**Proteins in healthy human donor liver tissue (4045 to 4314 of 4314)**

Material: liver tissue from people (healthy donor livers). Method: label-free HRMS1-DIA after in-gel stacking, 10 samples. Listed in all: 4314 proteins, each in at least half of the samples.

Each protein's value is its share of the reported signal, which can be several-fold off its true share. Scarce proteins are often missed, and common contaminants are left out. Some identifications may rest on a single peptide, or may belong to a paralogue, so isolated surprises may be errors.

OCLN (Occludin): 2.6 ppm, seen in 9 of 10; MTA2 (Metastasis-associated protein MTA2): 2.6 ppm; ZNF598 (E3 ubiquitin-protein ligase ZNF598): 2.6 ppm; MTSS2 (Protein MTSS 2): 2.6 ppm, seen in 9 of 10; RRS1 (Ribosome biogenesis regulatory protein homolog): 2.6 ppm; HTRA1 (Serine protease HTRA1): 2.6 ppm; RAVER1 (Ribonucleoprotein PTB-binding 1): 2.6 ppm; PGLYRP1 (Peptidoglycan recognition protein 1): 2.6 ppm, seen in 9 of 10; TRAPPC2L (Trafficking protein particle complex subunit 2-like protein): 2.6 ppm; VBP1 (Prefoldin subunit 3): 2.6 ppm; DICER1 (Endoribonuclease Dicer): 2.6 ppm.
PLA2G15 (Lysosomal phospholipase A and acyltransferase): 2.6 ppm; RPAP3 (RNA polymerase II-associated protein 3): 2.6 ppm, seen in 9 of 10; CCBE1 (Collagen and calcium-binding EGF domain-containing protein 1): 2.6 ppm, seen in 8 of 10; RNF123 (E3 ubiquitin-protein ligase RNF123): 2.6 ppm; TOE1 (Target of EGR1 protein 1): 2.6 ppm; ABHD13 (Protein ABHD13): 2.6 ppm; ARHGEF6 (Rho guanine nucleotide exchange factor 6): 2.6 ppm; COG3 (Conserved oligomeric Golgi complex subunit 3): 2.6 ppm; ANKRD17 (Ankyrin repeat domain-containing protein 17): 2.5 ppm; NOSIP (Nitric oxide synthase-interacting protein): 2.5 ppm; C2CD5 (C2 domain-containing protein 5): 2.5 ppm.
CREB3L3 (Cyclic AMP-responsive element-binding protein 3-like protein 3): 2.5 ppm, seen in 8 of 10; PMS2P1 (Putative postmeiotic segregation increased 2-like protein 1): 2.5 ppm, seen in 7 of 10; KDELR1 (ER lumen protein-retaining receptor 1): 2.5 ppm; NCKAP1L (Nck-associated protein 1-like): 2.5 ppm, seen in 9 of 10; MTG1 (Mitochondrial ribosome-associated GTPase 1): 2.5 ppm; RALGAPB (Ral GTPase-activating protein subunit beta): 2.5 ppm; TERF2IP (Telomeric repeat-binding factor 2-interacting protein 1): 2.4 ppm; DDX3Y (ATP-dependent RNA helicase DDX3Y): 2.4 ppm; SCRN1 (Secernin-1): 2.4 ppm, seen in 9 of 10; RBCK1 (RanBP-type and C3HC4-type zinc finger-containing protein 1): 2.4 ppm; XPO5 (Exportin-5): 2.4 ppm.
DCK (Deoxycytidine kinase): 2.4 ppm; YBX3 (Y-box-binding protein 3): 2.4 ppm, seen in 7 of 10; TRIOBP (TRIO and F-actin-binding protein): 2.4 ppm; UTP14A (U3 small nucleolar RNA-associated protein 14 homolog A): 2.4 ppm, seen in 8 of 10; NUP188 (Nucleoporin NUP188): 2.4 ppm; BTAF1 (TATA-binding protein-associated factor 172): 2.4 ppm; DCBLD2 (Discoidin, CUB and LCCL domain-containing protein 2): 2.4 ppm; TMEM106B (Transmembrane protein 106B): 2.4 ppm; ZC3H7B (Zinc finger CCCH domain-containing protein 7B): 2.4 ppm, seen in 9 of 10; ANKHD1 (Ankyrin repeat and KH domain-containing protein 1): 2.4 ppm; PAWR (PRKC apoptosis WT1 regulator protein): 2.3 ppm.
IGHV4-28 (Immunoglobulin heavy variable 4-28): 2.3 ppm; TINAGL1 (Tubulointerstitial nephritis antigen-like): 2.3 ppm; TMEM35B (Transmembrane protein 35B): 2.3 ppm; IGBP1 (Immunoglobulin-binding protein 1): 2.3 ppm; MED1 (Mediator of RNA polymerase II transcription subunit 1): 2.3 ppm; BNIP1 (Vesicle transport protein SEC20): 2.3 ppm; AKAP1 (A-kinase anchor protein 1, mitochondrial): 2.3 ppm; INTS4 (Integrator complex subunit 4): 2.3 ppm; TLCD1 (TLC domain-containing protein 1): 2.3 ppm, seen in 9 of 10; MYO9B (Unconventional myosin-IXb): 2.2 ppm; PLAAT3 (Phospholipase A and acyltransferase 3): 2.2 ppm.
CLCN4 (H(+)/Cl(-) exchange transporter 4): 2.2 ppm; SLC25A25 (Mitochondrial adenyl nucleotide antiporter SLC25A25): 2.2 ppm; ITGB3 (Integrin beta-3): 2.2 ppm; DMXL1 (DmX-like protein 1): 2.2 ppm; PTRH1 (Peptidyl-tRNA hydrolase): 2.1 ppm; VIRMA (Protein virilizer homolog): 2.1 ppm; CPB2 (Carboxypeptidase B2): 2.1 ppm; BASP1 (Brain acid soluble protein 1): 2.1 ppm; IVNS1ABP (Influenza virus NS1A-binding protein): 2.1 ppm, seen in 8 of 10; UNC93B1 (Protein unc-93 homolog B1): 2.1 ppm; LRRC58 (Leucine-rich repeat-containing protein 58): 2.1 ppm.
DBH (Dopamine beta-hydroxylase): 2.1 ppm, seen in 9 of 10; GOLGA7 (Golgin subfamily A member 7): 2.1 ppm; GPR50 (Melatonin-related receptor): 2 ppm; LRRC8D (Volume-regulated anion channel subunit LRRC8D): 2 ppm; SHROOM1 (Protein Shroom1): 2 ppm; KPNA2 (Importin subunit alpha-1): 2 ppm; SH3BP1 (SH3 domain-binding protein 1): 2 ppm; ALKBH2 (DNA oxidative demethylase ALKBH2): 2 ppm; MMP8 (Neutrophil collagenase): 2 ppm; FBXO21 (F-box only protein 21): 2 ppm; PPP1R11 (E3 ubiquitin-protein ligase PPP1R11): 2 ppm.
ATG9A (Autophagy-related protein 9A): 1.9 ppm; PGGHG (Protein-glucosylgalactosylhydroxylysine glucosidase): 1.9 ppm; SLC2A1 (Solute carrier family 2, facilitated glucose transporter member 1): 1.9 ppm; ELOVL1 (Very long chain fatty acid elongase 1): 1.9 ppm; HLA-F (HLA class I histocompatibility antigen, alpha chain F): 1.9 ppm, seen in 9 of 10; DNAAF5 (Dynein axonemal assembly factor 5): 1.9 ppm; S100B (Protein S100-B): 1.9 ppm, seen in 9 of 10; TCAIM (T-cell activation inhibitor, mitochondrial): 1.9 ppm; LRMDA (Leucine-rich melanocyte differentiation-associated protein): 1.9 ppm; DDX60 (Probable ATP-dependent RNA helicase DDX60): 1.9 ppm; TMEM9 (Proton-transporting V-type ATPase complex assembly regulator TMEM9): 1.9 ppm, seen in 8 of 10.
PPP4R2 (Serine/threonine-protein phosphatase 4 regulatory subunit 2): 1.9 ppm; TOP3A (DNA topoisomerase 3-alpha): 1.9 ppm, seen in 9 of 10; MAGI1 (Membrane-associated guanylate kinase, WW and PDZ domain-containing protein 1): 1.9 ppm; ZNF132 (Zinc finger protein 132): 1.8 ppm, seen in 9 of 10; TRRAP (Transformation/transcription domain-associated protein): 1.8 ppm; CLEC16A (Protein CLEC16A): 1.8 ppm, seen in 9 of 10; UAP1L1 (UDP-N-acetylhexosamine pyrophosphorylase-like protein 1): 1.8 ppm; RANBP10 (Ran-binding protein 10): 1.8 ppm; ARHGAP4 (Rho GTPase-activating protein 4): 1.8 ppm, seen in 9 of 10; CACTIN (Splicing factor Cactin): 1.8 ppm, seen in 9 of 10; MICAL2 ([F-actin]-monooxygenase MICAL2): 1.8 ppm.
ZFYVE9 (Zinc finger FYVE domain-containing protein 9): 1.8 ppm, seen in 7 of 10; RALGAPA2 (Ral GTPase-activating protein subunit alpha-2): 1.7 ppm; FAM120B (Constitutive coactivator of peroxisome proliferator-activated receptor gamma): 1.7 ppm, seen in 8 of 10; PRKAR1B (cAMP-dependent protein kinase type I-beta regulatory subunit): 1.7 ppm; PIH1D1 (PIH1 domain-containing protein 1): 1.7 ppm, seen in 7 of 10; MCM3 (DNA replication licensing factor MCM3): 1.7 ppm; CCNK (Cyclin-K): 1.7 ppm; PUM2 (Pumilio homolog 2): 1.7 ppm; BMS1 (Ribosome biogenesis protein BMS1 homolog): 1.7 ppm; INMT (Indolethylamine N-methyltransferase): 1.7 ppm, seen in 9 of 10; FAS (Tumor necrosis factor receptor superfamily member 6): 1.7 ppm.
SLC40A1 (Ferroportin): 1.7 ppm; CCDC50 (Coiled-coil domain-containing protein 50): 1.7 ppm, seen in 6 of 10; MCAM (Cell surface glycoprotein MUC18): 1.7 ppm; LILRB3/LILRA4/LILRA6/… (Leukocyte immunoglobulin-like receptor subfamily B member 3): 1.7 ppm, seen in 8 of 10; MMRN1 (Multimerin-1): 1.6 ppm, seen in 9 of 10; MFSD9 (Major facilitator superfamily domain-containing protein 9): 1.6 ppm; POSTN (Periostin): 1.6 ppm, seen in 9 of 10; AQP1 (Aquaporin-1): 1.6 ppm, seen in 8 of 10; MT1F (Metallothionein-1F): 1.6 ppm, seen in 9 of 10; MGMT (Methylated-DNA--protein-cysteine methyltransferase): 1.6 ppm; TMEM68 (DGAT1/2-independent enzyme synthesizing storage lipids): 1.6 ppm, seen in 9 of 10.
DAPK1 (Death-associated protein kinase 1): 1.6 ppm; MARCKSL1 (MARCKS-related protein): 1.6 ppm, seen in 9 of 10; TANC1 (Protein TANC1): 1.6 ppm; KRI1 (Protein KRI1 homolog): 1.5 ppm; TBC1D2B (TBC1 domain family member 2B): 1.5 ppm; ANKZF1 (tRNA endonuclease ANKZF1): 1.5 ppm; IFRD2 (Interferon-related developmental regulator 2): 1.5 ppm, seen in 9 of 10; SNX18 (Sorting nexin-18): 1.5 ppm, seen in 7 of 10; IGHV3-49 (Immunoglobulin heavy variable 3-49): 1.5 ppm; CD40 (Tumor necrosis factor receptor superfamily member 5): 1.5 ppm, seen in 8 of 10; FAM234A (Protein FAM234A): 1.5 ppm.
LYRM4 (LYR motif-containing protein 4): 1.5 ppm, seen in 8 of 10; MOSPD2 (Motile sperm domain-containing protein 2): 1.5 ppm; RHCE/RHD (Blood group Rh(CE) polypeptide): 1.5 ppm, seen in 8 of 10; ERC1 (ELKS/Rab6-interacting/CAST family member 1): 1.5 ppm; TUBB2B (Tubulin beta-2B chain): 1.4 ppm, seen in 8 of 10; SDR39U1 (Epimerase family protein SDR39U1): 1.4 ppm; PIGR (Polymeric immunoglobulin receptor): 1.4 ppm, seen in 5 of 10; GDAP1 (Ganglioside-induced differentiation-associated protein 1): 1.4 ppm, seen in 8 of 10; P2RX4 (P2X purinoceptor 4): 1.4 ppm, seen in 8 of 10; IGHE (Immunoglobulin heavy constant epsilon): 1.3 ppm, seen in 8 of 10; CHP1 (Calcineurin B homologous protein 1): 1.3 ppm, seen in 7 of 10.
LRRC57 (Leucine-rich repeat-containing protein 57): 1.3 ppm, seen in 7 of 10; PRRC2A (Protein PRRC2A): 1.3 ppm, seen in 9 of 10; STXBP1 (Syntaxin-binding protein 1): 1.3 ppm, seen in 9 of 10; KIFAP3 (Kinesin-associated protein 3): 1.3 ppm; PIK3CB (Phosphatidylinositol 4,5-bisphosphate 3-kinase catalytic subunit beta isoform): 1.3 ppm; ADGRE5 (Adhesion G protein-coupled receptor E5): 1.3 ppm, seen in 9 of 10; ASNS (Asparagine synthetase [glutamine-hydrolyzing]): 1.3 ppm, seen in 7 of 10; RABGAP1 (Rab GTPase-activating protein 1): 1.2 ppm, seen in 9 of 10; RABEP1 (Rab GTPase-binding effector protein 1): 1.2 ppm, seen in 9 of 10; SLC9B2 (Sodium/hydrogen exchanger 9B2): 1.2 ppm, seen in 9 of 10; PAQR9 (Membrane progestin receptor epsilon): 1.2 ppm.
TAS2R39 (Taste receptor type 2 member 39): 1.2 ppm; H2BK1 (Histone H2B type 2-K1): 1.2 ppm; MED14 (Mediator of RNA polymerase II transcription subunit 14): 1.2 ppm; IGFBP7 (Insulin-like growth factor-binding protein 7): 1.2 ppm; ASAP3 (Arf-GAP with SH3 domain, ANK repeat and PH domain-containing protein 3): 1.2 ppm, seen in 7 of 10; LARP1B (La-related protein 1B): 1.2 ppm, seen in 5 of 10; C6orf136 (Uncharacterized protein C6orf136): 1.1 ppm, seen in 9 of 10; PARD3 (Partitioning defective 3 homolog): 1.1 ppm; MPP7 (MAGUK p55 subfamily member 7): 1.1 ppm, seen in 7 of 10; PEX26 (Peroxisome assembly protein 26): 1.1 ppm; MCC (Colorectal mutant cancer protein): 1.1 ppm, seen in 8 of 10.
LARP7 (La-related protein 7): 1.1 ppm, seen in 9 of 10; LCK (Tyrosine-protein kinase Lck): 1.1 ppm, seen in 9 of 10; EIF2D (Eukaryotic translation initiation factor 2D): 1.1 ppm; LRATD2 (Protein LRATD2): 1.1 ppm; GNPDA2 (Glucosamine-6-phosphate deaminase 2): 1.1 ppm, seen in 8 of 10; DGAT2 (Diacylglycerol O-acyltransferase 2): 1.1 ppm, seen in 5 of 10; MROH1 (Maestro heat-like repeat-containing protein family member 1): 1 ppm, seen in 8 of 10; DIP2B (Disco-interacting protein 2 homolog B): 1 ppm; ACTA1 (Actin, alpha skeletal muscle): 1 ppm, seen in 7 of 10; URGCP (Up-regulator of cell proliferation): 1 ppm; KDELR3 (ER lumen protein-retaining receptor 3): 1 ppm, seen in 5 of 10.
PPP4R3A (Serine/threonine-protein phosphatase 4 regulatory subunit 3A): 0.99 ppm; FHIP2B (FHF complex subunit HOOK-interacting protein 2B): 0.95 ppm, seen in 9 of 10; IQCB1 (IQ calmodulin-binding motif-containing protein 1): 0.95 ppm, seen in 9 of 10; MCL1 (Induced myeloid leukemia cell differentiation protein Mcl-1): 0.94 ppm, seen in 7 of 10; PYDC2 (Pyrin domain-containing protein 2): 0.92 ppm; PALMD (Palmdelphin): 0.9 ppm, seen in 9 of 10; ATP9A (Probable phospholipid-transporting ATPase IIA): 0.9 ppm, seen in 9 of 10; GPAT3 (Glycerol-3-phosphate acyltransferase 3): 0.89 ppm, seen in 7 of 10; ITPRID2 (Protein ITPRID2): 0.89 ppm; PLA2G4A (Cytosolic phospholipase A2): 0.87 ppm; FBXO16 (F-box only protein 16): 0.87 ppm.
MRC2 (C-type mannose receptor 2): 0.84 ppm; CAMLG (Guided entry of tail-anchored proteins factor CAMLG): 0.84 ppm, seen in 8 of 10; PACS1 (Phosphofurin acidic cluster sorting protein 1): 0.82 ppm, seen in 6 of 10; GCC2 (GRIP and coiled-coil domain-containing protein 2): 0.82 ppm, seen in 9 of 10; IMPACT (Protein IMPACT): 0.8 ppm; XPO6 (Exportin-6): 0.76 ppm; TTC27 (Tetratricopeptide repeat protein 27): 0.75 ppm; ETNK1 (Ethanolamine kinase 1): 0.74 ppm; THOC3 (THO complex subunit 3): 0.71 ppm, seen in 5 of 10; CRISP3 (Cysteine-rich secretory protein 3): 0.7 ppm, seen in 8 of 10; AHR (Aryl hydrocarbon receptor): 0.67 ppm, seen in 7 of 10.
MANBAL (Protein MANBAL): 0.66 ppm; TOMM34 (Mitochondrial import receptor subunit TOM34): 0.65 ppm, seen in 5 of 10; WDR7 (WD repeat-containing protein 7): 0.64 ppm, seen in 9 of 10; INPP5D (Phosphatidylinositol 3,4,5-trisphosphate 5-phosphatase 1): 0.64 ppm; STX2 (Syntaxin-2): 0.63 ppm; ITFG2 (KICSTOR complex protein ITFG2): 0.63 ppm; EVL (Ena/VASP-like protein): 0.62 ppm; GIMAP7 (GTPase IMAP family member 7): 0.61 ppm, seen in 6 of 10; MOB3A (MOB kinase activator 3A): 0.61 ppm, seen in 6 of 10; SLC41A3 (Solute carrier family 41 member 3): 0.58 ppm; SH3BP4 (SH3 domain-binding protein 4): 0.58 ppm, seen in 9 of 10.
DIPK2A (Divergent protein kinase domain 2A): 0.58 ppm, seen in 7 of 10; DENND5B (DENN domain-containing protein 5B): 0.57 ppm, seen in 8 of 10; ULBP3 (UL16-binding protein 3): 0.56 ppm, seen in 8 of 10; IGKV3D-20 (Immunoglobulin kappa variable 3D-20): 0.56 ppm, seen in 6 of 10; MED12 (Mediator of RNA polymerase II transcription subunit 12): 0.56 ppm; IGKV3-20 (Immunoglobulin kappa variable 3-20): 0.55 ppm, seen in 6 of 10; MOCS3 (Adenylyltransferase and sulfurtransferase MOCS3): 0.54 ppm, seen in 9 of 10; PDGFRA (Platelet-derived growth factor receptor alpha): 0.51 ppm, seen in 6 of 10; IGHV3-23/IGHV3-30/IGHV3-30-5 (Immunoglobulin heavy variable 3-23): 0.5 ppm, seen in 6 of 10; SRCIN1 (SRC kinase signaling inhibitor 1): 0.49 ppm, seen in 7 of 10; SMYD3 (Histone-lysine N-methyltransferase SMYD3): 0.49 ppm, seen in 7 of 10.
HEATR5B (HEAT repeat-containing protein 5B): 0.49 ppm, seen in 5 of 10; NFKBIA (NF-kappa-B inhibitor alpha): 0.49 ppm; GPR107 (Protein GPR107): 0.49 ppm, seen in 8 of 10; RAB20 (Ras-related protein Rab-20): 0.49 ppm, seen in 8 of 10; SNRPB2 (U2 small nuclear ribonucleoprotein B''): 0.45 ppm, seen in 9 of 10; ASTN2 (Astrotactin-2): 0.44 ppm, seen in 7 of 10; S100A11 (Protein S100-A11): 0.43 ppm; ABCC9 (ATP-binding cassette sub-family C member 9): 0.4 ppm, seen in 6 of 10; AHNAK2 (Protein AHNAK2): 0.38 ppm, seen in 8 of 10; TARS3 (Threonine--tRNA ligase 2, cytoplasmic): 0.37 ppm, seen in 6 of 10; ABCA10 (ATP-binding cassette sub-family A member 10): 0.37 ppm, seen in 6 of 10.
ACTG1 (Actin, cytoplasmic 2): 0.37 ppm, seen in 5 of 10; PADI2 (Protein-arginine deiminase type-2): 0.36 ppm, seen in 5 of 10; IGHV5-51/IGHV5-10-1 (Immunoglobulin heavy variable 5-51): 0.35 ppm, seen in 6 of 10; TRAF3 (TNF receptor-associated factor 3): 0.35 ppm; URI1 (Unconventional prefoldin RPB5 interactor 1): 0.34 ppm, seen in 5 of 10; ITPR1 (Inositol 1,4,5-trisphosphate-gated calcium channel ITPR1): 0.34 ppm, seen in 6 of 10; TOPORS (E3 ubiquitin-protein ligase Topors): 0.34 ppm, seen in 5 of 10; AFG2B (ATPase family gene 2 protein homolog B): 0.32 ppm, seen in 6 of 10; SLC29A3 (Equilibrative nucleoside transporter 3): 0.32 ppm, seen in 6 of 10; FURIN (Furin): 0.31 ppm, seen in 5 of 10; PANX3 (Pannexin-3): 0.31 ppm, seen in 9 of 10.
DHX36 (ATP-dependent DNA/RNA helicase DHX36): 0.3 ppm, seen in 8 of 10; NDC1 (Nucleoporin NDC1): 0.29 ppm; CFP (Properdin): 0.29 ppm, seen in 8 of 10; ZNF451 (E3 SUMO-protein ligase ZNF451): 0.28 ppm, seen in 6 of 10; PIK3C3 (Phosphatidylinositol 3-kinase catalytic subunit type 3): 0.28 ppm, seen in 7 of 10; CLDN5 (Claudin-5): 0.28 ppm; CACNA2D1 (Voltage-dependent calcium channel subunit alpha-2/delta-1): 0.28 ppm, seen in 9 of 10; TRIM60 (Tripartite motif-containing protein 60): 0.25 ppm, seen in 9 of 10; DCUN1D4 (DCN1-like protein 4): 0.24 ppm; RNMT (mRNA cap guanine-N(7) methyltransferase): 0.23 ppm, seen in 6 of 10; DENND4A (C-myc promoter-binding protein): 0.22 ppm.
ACAP2 (Arf-GAP with coiled-coil, ANK repeat and PH domain-containing protein 2): 0.21 ppm; STAT5B (Signal transducer and activator of transcription 5B): 0.21 ppm, seen in 5 of 10; SYNE3 (Nesprin-3): 0.2 ppm, seen in 5 of 10; NAA30 (N-alpha-acetyltransferase 30): 0.18 ppm, seen in 9 of 10; SLC1A1 (Excitatory amino acid transporter 3): 0.18 ppm, seen in 9 of 10; KMT2A (Histone-lysine N-methyltransferase 2A): 0.17 ppm; SMIM13 (Small integral membrane protein 13): 0.17 ppm, seen in 6 of 10; EXOC6 (Exocyst complex component 6): 0.17 ppm, seen in 9 of 10; NPNT (Nephronectin): 0.16 ppm, seen in 6 of 10; TRAV9-2 (T cell receptor alpha variable 9-2): 0.15 ppm; MMRN2 (Multimerin-2): 0.15 ppm, seen in 5 of 10.
PLCB1 (1-phosphatidylinositol 4,5-bisphosphate phosphodiesterase beta-1): 0.15 ppm, seen in 7 of 10; UACA (Uveal autoantigen with coiled-coil domains and ankyrin repeats): 0.14 ppm, seen in 9 of 10; UBQLN2 (Ubiquilin-2): 0.12 ppm, seen in 7 of 10; ITPRIP (Inositol 1,4,5-trisphosphate receptor-interacting protein): 0.089 ppm, seen in 6 of 10; SCML2 (Sex comb on midleg-like protein 2): 0.041 ppm, seen in 5 of 10; CCNB1 (G2/mitotic-specific cyclin-B1): 0.025 ppm, seen in 5 of 10.